# Homo sapiens T-complex protein 11-like protein 2 (TCP11L2)

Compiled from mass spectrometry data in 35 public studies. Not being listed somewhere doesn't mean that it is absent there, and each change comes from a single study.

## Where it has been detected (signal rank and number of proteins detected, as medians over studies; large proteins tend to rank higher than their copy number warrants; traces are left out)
* Merkel cell carcinoma xenograft tumor (Homo sapiens with Mus musculus); no. 1200 of 11000 (1 study)
* skull; no. 1400 of 5100 (1 study)
* vertebra; no. 1600 of 5700 (1 study)
* bone marrow reticulocytes; no. 960 of 1700 (1 study)
* T-REx-293 cells; no. 3000 of 8900 (1 study)
* OPM-2 cells; no. 2900 of 8100 (1 study)
* LP-1 cells; no. 3100 of 8100 (1 study)
* pelvis; no. 2700 of 5400 (1 study)
* pelvis bone marrow; no. 3100 of 5500 (1 study)
* skull bone marrow; no. 3000 of 4300 (1 study)
* organotypic epidermis; no. 3800 of 6700 (1 study)
* ovarian tumor; no. 4700 of 8900 (1 study)
* vertebra bone marrow; no. 3800 of 5400 (1 study)
* prostate cancer organoids; no. 4400 of 7100 (1 study)
* ARPE-19 cells; no. 5000 of 8300 (1 study)
* colon organoids; no. 4900 of 7500 (1 study)
* HEK293 cells; no. 5500 of 8700 (3 studies, 2400 to 7300)
* PSN1 cells; no. 5700 of 8900 (1 study)
* MDA-MB-231 cells; no. 6000 of 9500 (2 studies, 5600 to 6400)
* HEK293T cells; no. 6300 of 9100 (2 studies, 5600 to 6900)

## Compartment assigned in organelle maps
* cytosol, including cytoskeleton; HCC827 cells, NCI-H322 cells
* cytosol; NCI-H2009 cells
* proteasome; HEK293 cells

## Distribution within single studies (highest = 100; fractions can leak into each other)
* SUM185PE cells 100, HCC1599 cells 64, MDA-MB-468 cells 61, MDA-MB-231 cells 60, down to HCC2157 cells 48
* MHH-CALL-4 cells 100, TMD5 cells 62, Kasumi-2 cells 61, NALM-16 cells 57, down to BE-13 cells 18
* skull 100, vertebra 73, pelvis 37

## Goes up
* 6 Gy irradiation (48 h) vs untreated, in PBRM1 knockout cells — human 1BR3-hTERT immortalized fibroblasts — 2.4× (n=2)
* gefitinib (48 h) vs untreated, both with control siRNA — human A431 epidermoid carcinoma cells — 1.5× (n=3)
* gefitinib (48 h) vs untreated, both with BCL6 siRNA — human A431 epidermoid carcinoma cells — 1.7× (n=3)
* elesclomol with CuCl2 vs vehicle (DMSO) — human HT-1080 fibrosarcoma cells — 2.7× (n=3)
* RSL3 vs vehicle (DMSO) — human HT-1080 fibrosarcoma cells — 1.7× (n=3)
* palbociclib (7 days) vs DMSO, in serum-containing medium — human MDA-MB-231 breast cancer cells — 2.4× (n=2)
* palbociclib (7 days) vs DMSO, serum-free medium for the last 24 h — human MDA-MB-231 breast cancer cells — 1.7× (n=3)
* IFN-γ (48 h) vs no IFN-γ, both with PTP4A1 siRNA — human NCI-H1944 lung adenocarcinoma cells — 1.9× (n=3)
* DOT1L inhibitor plus EZH2 inhibitor vs DMSO — human OCI-Ly18 diffuse large B cell lymphoma cells — 2.3× (n=4)
* compound T (48 h) vs DMSO — human PC3 cells — 2.8× (n=3)
* day 3 vs day 0 of neuronal induction, 2D culture — human ReNcell neural stem cells differentiated into neurons — 6.4× (n=2)
* day 3 vs day 0 of neuronal induction, 3D culture — human ReNcell neural stem cells differentiated into neurons — 2.4× (n=2)
* day 8 vs day 0 of neuronal induction, 3D culture — human ReNcell neural stem cells differentiated into neurons — 2.1× (n=2)
* day 18 vs day 0 of neuronal induction, 3D culture — human ReNcell neural stem cells differentiated into neurons — 1.7× (n=2)

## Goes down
* bleomycin (60 ug/mL, 72 h) vs DMSO control — human A549 lung adenocarcinoma cells — 2× (n=5)
* IFN-γ (24 h) vs no IFN-γ, both with negative control siRNA — human NCI-H1944 lung adenocarcinoma cells — 1.3× (n=3)

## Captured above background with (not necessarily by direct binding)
* RPN11-tag pull-down vs untagged wild-type control, both crosslinked — streptavidin pull-downs from human HCT116 cells — quantified only in RPN11 bait (n=2)

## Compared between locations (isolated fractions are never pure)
* nucleus vs cytosol, resting cells — Homo sapiens CD4+ T cells — 4.4× lower (n=3)
* membrane/organelle fraction vs cytosol, resting cells — Homo sapiens CD4+ T cells — 3.5× lower (n=3)
* skull vs pelvis — Homo sapiens — 2.2× higher (n=15)

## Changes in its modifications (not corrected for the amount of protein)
* S50 phosphorylation (Q8N4U5): cisplatin for 24 h vs untreated, V5 control cells — human OVCAR5 ovarian cancer cells — quantified only in V5 cisplatin 24h (n=4)
* S50 phosphorylation (Q8N4U5): cisplatin for 24 h vs untreated, V5-CT45 cells — human OVCAR5 ovarian cancer cells — quantified only in CT45 cisplatin 24h (n=4)
* S55 phosphorylation (Q8N4U5): 10% serum (10 min) vs untreated — human cardiac myocytes (HCM) in culture — 4.4× higher (n=4)
* S55 phosphorylation (Q8N4U5): 10% serum (10 min) vs untreated — human ML-1 cells — 2.3× higher (n=4)
* S55 phosphorylation (Q8N4U5): cisplatin for 24 h vs untreated, V5-CT45 cells — human OVCAR5 ovarian cancer cells — quantified only in CT45 cisplatin 24h (n=4)